**AP-1 complex subunit beta-1 (Ap1b1), Rattus norvegicus**

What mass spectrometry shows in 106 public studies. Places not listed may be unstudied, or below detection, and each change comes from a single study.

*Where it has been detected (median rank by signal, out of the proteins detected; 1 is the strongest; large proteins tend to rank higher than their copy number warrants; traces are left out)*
prostate	no. 260 of 3900 (1 study)
PC12 cells	no. 260 of 3600 (3 studies, 200 to 1400)
neurointermediate lobe of pituitary	no. 380 of 7400 (2 studies, 300 to 450)
spinal dorsal horn	no. 190 of 1700 (1 study)
lateral septum	no. 290 of 3800 (1 study)
Sertoli cells	no. 400 of 4400 (1 study)
frontal cortex	no. 450 of 5800 (2 studies, 310 to 600)
medial amygdala	no. 400 of 4500 (1 study)
cerebellum molecular layer	no. 450 of 5100 (1 study)
submandibular gland	no. 450 of 4700 (1 study)
INS-1 832/13 cells	no. 400 of 3200 (1 study)
spermatocytes	no. 480 of 4300 (1 study)
neocortex	no. 420 of 3300 (1 study)
spermatids	no. 480 of 4200 (1 study)
cerebellar white matter	no. 520 of 4900 (1 study)
RCS cells	no. 450 of 3400 (1 study)
nucleus accumbens	no. 630 of 5900 (2 studies, 260 to 990)
spinal cord	no. 660 of 6200 (3 studies, 560 to 880)
hippocampus	no. 560 of 4200 (10 studies, middle half 440 to 620)
cochlea	no. 400 of 2000 (1 study)
kidney	no. 750 of 5100 (5 studies, 630 to 960)
lung	no. 750 of 5100 (3 studies, 440 to 840)
NR8383 cells	no. 640 of 3700 (2 studies, 500 to 780)
primitive heart tube	no. 900 of 7100 (1 study)
cerebral cortex	no. 680 of 3900 (1 study)
INS-1 cells	no. 780 of 5000 (1 study)
medial prefrontal cortex	no. 740 of 4500 (1 study)
heart primordium	no. 950 of 7200 (1 study)
cortical neurons	no. 650 of 3300 (2 studies, 410 to 890)
thymus	no. 740 of 3800 (1 study)
bone marrow mesenchymal stromal cells	no. 1000 of 7300 (1 study)
retina	no. 320 of 690 (1 study)
brain	no. 670 of 3100 (6 studies, 390 to 1000)
trigeminal ganglion	no. 880 of 4800 (1 study)
oligodendrocyte precursor cells	no. 780 of 3400 (1 study)
cultured neuronal cells	no. 1100 of 6300 (1 study)
spleen	no. 720 of 2600 (1 study)
liver	no. 820 of 3300 (12 studies, middle half 630 to 960)
heart ventricle	no. 690 of 2100 (1 study)
left atrium	no. 1100 of 5600 (1 study)
testis	no. 840 of 3100 (3 studies, 820 to 1200)
INS-1E cells	no. 1200 of 6300 (2 studies, 980 to 1400)
right atrium	no. 1200 of 5700 (1 study)
cardiomyocytes	no. 1000 of 3500 (4 studies, 340 to 2000)
left ventricle	no. 1300 of 5400 (1 study)
astrocytes	no. 1100 of 3700 (1 study)
blood	no. 680 of 1400 (1 study)
primary hepatocytes	no. 860 of 2200 (1 study)
bronchoalveolar lavage fluid	no. 620 of 1100 (1 study)
right ventricle	no. 1400 of 5300 (1 study)
cardiomyocyte-neuron co-culture	no. 940 of 2500 (1 study)
skeletal muscle	no. 980 of 2600 (2 studies, 890 to 1100)
cardiac fibroblasts	no. 1000 of 2800 (1 study)
kidney tubules	no. 1500 of 5900 (1 study)
heart	no. 1300 of 4200 (9 studies, middle half 1100 to 1300)
NR8383 macrophages	no. 710 of 1300 (1 study)
heart left ventricle	no. 1100 of 3300 (4 studies, 1100 to 1400)
visual cortex	no. 880 of 1900 (1 study)
colon	no. 880 of 1800 (1 study)
biotube graft	no. 890 of 1600 (1 study)
ovary	no. 1200 of 2400 (1 study)
R28 cells	no. 1600 of 4200 (1 study)
glomerulus	no. 2000 of 6200 (1 study)
atrial cardiomyocytes	no. 2800 of 4400 (1 study)

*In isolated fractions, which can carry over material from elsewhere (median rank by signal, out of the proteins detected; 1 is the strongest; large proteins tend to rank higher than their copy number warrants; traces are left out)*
brain, synaptic vesicles	no. 100 of 2300 (2 studies, 25 to 180)
frontal cortex, synaptosomes	no. 340 of 6700 (1 study)
PC12 cells, culture medium	no. 230 of 1900 (1 study)
prefrontal cortex, cytosol	no. 190 of 1200 (2 studies)
hippocampus, synaptosomes	no. 360 of 2100 (1 study)
juxtamedullary renal cortex, depleted of abundant proteins	no. 320 of 1500 (1 study)
outer renal cortex, depleted of abundant proteins	no. 330 of 1500 (1 study)
INS-1E cells, nucleus	no. 870 of 9300 (1 study)
prefrontal cortex, non-synaptic mitochondria	no. 280 of 960 (1 study)
striatum, membranes	no. 460 of 2400 (1 study)
prefrontal cortex, synaptosomes	no. 420 of 1800 (1 study)
INS-1E cells, cytoplasm	no. 820 of 6800 (1 study)
cultured neurons, membranes	no. 510 of 2300 (1 study)
INS-1E cells, membranes	no. 1100 of 9300 (1 study)
liver, microsomes	no. 950 of 5400 (1 study)
hippocampus, synaptoneurosomes	no. 820 of 3800 (1 study)

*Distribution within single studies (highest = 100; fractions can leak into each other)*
brain 100, kidney 84, liver 51, testis 48, down to heart 20
kidney 100, lung 66, skeletal muscle 59, testis 47
fractions of INS-1E cells: nucleus 100, cytoplasm 93, whole 60, membranes 47

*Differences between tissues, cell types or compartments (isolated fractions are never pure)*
synaptic vesicle fraction vs synaptosome fraction [Rattus norvegicus brain]: 19-fold higher (n=3)
brain vs liver [Rattus norvegicus]: 1.8-fold higher (n=3)
defect callus with scaffold vs contralateral bone, diabetic rats, 21 days [femoral bone tissue of rats]: 1.5-fold lower (n=4)
nucleus vs total lysate [Rattus norvegicus INS-1E cells]: 1.6-fold higher (n=3)
kidney vs liver [Rattus norvegicus]: 1.5-fold higher (n=3)
liver vs brain [Rattus norvegicus]: 2.1-fold lower (n=8, technical repeats)
lung vs kidney [Rattus norvegicus]: 1.6-fold lower (n=4)
leg muscle vs kidney [Rattus norvegicus]: 1.6-fold lower (n=4)
testis vs kidney [Rattus norvegicus]: 2.1-fold lower (n=4)